RAB40B (Ras-related protein Rab-40B), Homo sapiens

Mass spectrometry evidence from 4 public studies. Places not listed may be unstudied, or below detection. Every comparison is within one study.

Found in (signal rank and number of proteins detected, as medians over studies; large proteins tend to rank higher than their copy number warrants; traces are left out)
HEK293 cells | no. 5700 of 8700 (1 study)

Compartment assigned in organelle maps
nucleus (UniProt gives cell membrane and cytoplasm) | NCI-H727 cells

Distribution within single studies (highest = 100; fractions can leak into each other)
Jurkat cells 100, NALL-1 cells 86, COG-LL-355h cells 72, TANOUE cells 66, down to MOLT-17 cells 31

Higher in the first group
replicative senescence vs proliferative, both treated with 8 uM Bortezomib for 4 h [human IMR90 lung fibroblasts]: 1.8-fold (n=4)
8 uM Bortezomib (4 h) vs untreated, senescent cells [human IMR90 lung fibroblasts]: 2.3-fold (n=4)

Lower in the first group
doxycycline-induced SPG7 E409Q vs uninduced (DMSO) [human HEK cells with inducible His-tagged SPG7]: 2-fold (n=5)